# Anionic phospholipids and BMP in wild-type human HAP1 cells

Wild-type HAP1 cells given PBS vehicle for 20 hours were extracted whole and analysed with a targeted negative-mode reversed-phase LC-MS/MS panel. The panel covers anionic glycerophospholipids, ether phosphatidylethanolamines, cardiolipins, gangliosides and free fatty acids. It also includes bis(monoacylglycero)phosphate (BMP), a lipid found in the inner membranes of late endosomes and lysosomes that activates lysosomal lipid-degrading enzymes.

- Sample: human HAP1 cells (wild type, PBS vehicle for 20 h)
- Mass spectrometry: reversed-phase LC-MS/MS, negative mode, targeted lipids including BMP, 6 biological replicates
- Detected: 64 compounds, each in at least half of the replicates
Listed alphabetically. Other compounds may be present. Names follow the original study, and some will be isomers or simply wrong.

{"compound": "Arachidonic acid", "seen in": "6/6"}
{"compound": "BMP 16:0_18:1", "seen in": "6/6"}
{"compound": "BMP 18:1_18:1", "seen in": "6/6"}
{"compound": "BMP 22:6_22:6", "seen in": "6/6"}
{"compound": "Cholesterol sulfate", "seen in": "6/6"}
{"compound": "CL 72:6", "seen in": "6/6"}
{"compound": "CL 72:7", "seen in": "6/6"}
{"compound": "CL 72:8", "seen in": "6/6"}
{"compound": "CL 72:8;O2", "seen in": "6/6"}
{"compound": "CL 74:9", "seen in": "6/6"}
{"compound": "Docosahexaenoic acid", "seen in": "6/6"}
{"compound": "GM3 34:1;O2", "seen in": "6/6"}
{"compound": "GM3 d36:1", "seen in": "6/6"}
{"compound": "Hemi-BMP 18:1_18:1_16:0", "seen in": "6/6"}
{"compound": "LPE 16:0", "seen in": "6/6"}
{"compound": "LPE 18:0", "seen in": "6/6"}
{"compound": "LPG 16:0", "seen in": "6/6"}
{"compound": "LPG 18:1", "seen in": "6/6"}
{"compound": "LPI 16:0", "seen in": "5/6"}
{"compound": "LPI 18:0", "seen in": "6/6"}
{"compound": "Oleic acid", "seen in": "6/6"}
{"compound": "PA 16:0_18:1", "seen in": "6/6"}
{"compound": "PA 18:0_20:4", "seen in": "6/6"}
{"compound": "PA 18:0_22:6", "seen in": "6/6"}
{"compound": "PA 18:1_18:1", "seen in": "6/6"}
{"compound": "Palmitic acid", "seen in": "6/6"}
{"compound": "Palmitoleic acid", "seen in": "6/6"}
{"compound": "PE O-16:0/20:4", "seen in": "6/6"}
{"compound": "PE O-16:0/22:6", "seen in": "6/6"}
{"compound": "PE O-18:0/20:4", "seen in": "6/6"}
{"compound": "PE O-18:0/22:6", "seen in": "6/6"}
{"compound": "PE P-16:0/20:4", "seen in": "6/6"}
{"compound": "PE P-16:0/20:5", "seen in": "6/6"}
{"compound": "PE P-16:0/22:4", "seen in": "6/6"}
{"compound": "PE P-16:0/22:6", "seen in": "6/6"}
{"compound": "PE P-18:0/18:1", "seen in": "6/6"}
{"compound": "PE P-18:0/18:2", "seen in": "6/6"}
{"compound": "PE P-18:0/20:4", "seen in": "6/6"}
{"compound": "PE P-18:0/20:5", "seen in": "6/6"}
{"compound": "PE P-18:0/22:6", "seen in": "6/6"}
{"compound": "PE P-18:1/20:4", "seen in": "6/6"}
{"compound": "PE P-18:1/22:6", "seen in": "6/6"}
{"compound": "PG 16:0_18:1", "seen in": "6/6"}
{"compound": "PG 16:0_20:4", "seen in": "4/6"}
{"compound": "PG 16:0_22:6", "seen in": "3/6"}
{"compound": "PG 18:0_18:1", "seen in": "6/6"}
{"compound": "PG 18:0_20:4", "seen in": "6/6"}
{"compound": "PG 18:0_22:6", "seen in": "5/6"}
{"compound": "PG 18:1_18:1", "seen in": "6/6"}
{"compound": "PI 16:0_18:1", "seen in": "6/6"}
{"compound": "PI 16:0_20:4", "seen in": "6/6"}
{"compound": "PI 16:0_22:6", "seen in": "6/6"}
{"compound": "PI 18:0_18:1", "seen in": "6/6"}
{"compound": "PI 18:0_20:4", "seen in": "6/6"}
{"compound": "PI 18:0_22:6", "seen in": "6/6"}
{"compound": "PI 18:1_18:1", "seen in": "6/6"}
{"compound": "PI 20:4_20:4", "seen in": "5/6"}
{"compound": "PS 16:0_18:1", "seen in": "6/6"}
{"compound": "PS 16:0_20:4", "seen in": "6/6"}
{"compound": "PS 16:0_22:6", "seen in": "6/6"}
{"compound": "PS 18:0_18:1", "seen in": "6/6"}
{"compound": "PS 18:0_20:4", "seen in": "6/6"}
{"compound": "PS 18:0_22:6", "seen in": "6/6"}
{"compound": "PS 18:1_18:1", "seen in": "6/6"}

The panel spans several compartments: cardiolipins come from mitochondria, while BMP and hemi-BMP species mark late endosomes and lysosomes. It also includes plasmalogen phosphatidylethanolamines rich in arachidonic and docosahexaenoic acid.